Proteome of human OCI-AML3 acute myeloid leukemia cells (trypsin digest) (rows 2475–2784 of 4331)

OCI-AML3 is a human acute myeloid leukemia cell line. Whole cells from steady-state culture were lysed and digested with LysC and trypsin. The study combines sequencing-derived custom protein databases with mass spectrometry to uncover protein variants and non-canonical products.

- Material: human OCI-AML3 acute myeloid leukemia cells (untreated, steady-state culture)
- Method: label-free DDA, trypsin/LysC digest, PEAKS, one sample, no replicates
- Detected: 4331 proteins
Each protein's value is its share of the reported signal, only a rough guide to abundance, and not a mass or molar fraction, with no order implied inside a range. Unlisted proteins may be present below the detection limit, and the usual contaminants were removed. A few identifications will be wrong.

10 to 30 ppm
AAMP; AAR2; AATF; ACAD8; ACP3; ACTL6A; ADAM17; ADGRE2; AIDA; ALOX5AP; ANKRD44.
APBA2; ASAH1; ASMTL; ASPH; ATAD2B; ATP6V1H; B3GAT3; BAG1; BAG3; BCL7C; BCOR.
BLM; BLOC1S5; BORCS6; BPNT2; C19orf25; CASP4; CCDC137; CCDC6; CCNK; CD276; CDC123.
CDK4; CDK7; CDK9; CEBPA; CERT1; CFDP1; CHAF1B; CHCHD5; CHCHD7; CHMP1A; CHMP6.
CHTOP; CIB1; CLPTM1; CLPTM1L; COIL; COMMD10; CPSF4; CRAT; CREBBP; CRNKL1; CTBS.
CTPS2; CUTC; CWF19L1; DAXX; DBR1; DCTN4; DCTN5; DCTPP1; DDX59; DDX60; DHX8.
DMAP1; DNAJC10; DNAJC17; DOCK6; DPP7; DSN1; DSTN; EEFSEC; EHBP1L1; ELOA; EMC2.
EMC6; EMC8; EML4; EP400; ERGIC1; EXOC3; EZH2; FADS1; FAM136A; FAM168A; FAM234A.
FAM76B; FAM83H; FCGR1A; FDFT1; FNBP4; FTL; GAK; GALT; GATB; GBP4; GCLM.
GGCT; GGPS1; GLA; GLRX5; GPATCH8; GPSM3; GSK3A; GTF2B; GTF3C3; HACL1; HAX1.
HDAC4; HDDC2; HEATR6; HEBP1; HEXIM1; IBA57; ICOSLG; IFI44L; IGSF8; IKBKB; INCENP.
INPP4B; INTS4; INTS5; INTS7; IQGAP2; IRAK3; IWS1; KEAP1; KIAA0930; KIF21B; KIF22.
KIF4A; KMT2A; KPNA1; L3MBTL3; LANCL1; LARS2; LILRB4; LIMD1; LIMD2; LMBRD2; LPP.
LRRC8C; LSM1; LSM14B; LYSMD2; MALSU1; MAPK3; MAPKAPK3; MBD1; MBLAC2; MBNL1; MECP2.
MED1; METTL15; METTL2B; MGST3; MIEF1; MLF2; MPC2; MPHOSPH6; MRFAP1; MRPL14; MRPL28.
MRPL3; MRPL55; MRPL58; N4BP1; NCDN; NCOR2; NDUFA6; NDUFAF3; NEDD8; NEPRO; NFU1.
NIPSNAP2; NIPSNAP3A; NOL10; NUP85; NUP98; NXN; OARD1; OAT; OCC1; ORC6; PALD1.
PARP9; PC; PHC2; PHF23; PHF5A; PHIP; PIK3CD; PIKFYVE; PLOD1; POGLUT3; POLA1.
POLR1B; POLR2D; PON2; PPIG; PPIP5K2; PPP2R1B; PQBP1; PRCC; PREB; PRPF31; PSMG1.
PTDSS1; PTEN; PTPN23; PTPRA; PUDP; Uncharacterized protein FLJ45252 (Q6ZSR9); RAB29; RABL3; RALA; RANBP9; RASSF2.
RASSF5; RBMXL1; RCL1; RCN1; REEP4; RETSAT; REXO4; RFX1; RIOK1; RIOX1; RIOX2.
RMND1; RO60; RPAP1; RPL36AL; RPS6KA4; RPUSD2; RSBN1L; SAAL1; SAFB; SAP30; SAR1B.
SCAMP4; SDF4; SELPLG; SERINC1; SIGMAR1; SKIC2; SLBP; SLC2A5; SLC38A5; SMC4; SMC5.
SMIM12; SP1; SPC25; SPPL2A; SPRY4; SPTA1; SRPK2; SRSF1; STAM2; STAT6; STEAP3.
STX18; TAOK3; TAP1; TELO2; THOC1; THOC5; TIMP3; TLE5; TM9SF2; TM9SF4; TMED9.
TMEM65; TOMM6; TRADD; TRIP10; TRMT5; TRUB1; TTC27; TTC4; TTF2; TTI2; TXN2.
TXNIP; UBE2G2; UBR1; UCK2; UFL1; UHRF2; UNC119B; UNK; URB1; URB2; USP22.
USP24; USP4; UTP4; VAMP7; ZC3H7A; ZC3H8; ZFAND1; ZFPL1; ZFYVE19; ZNF22; ZNF281.
ZNF687; ZZEF1.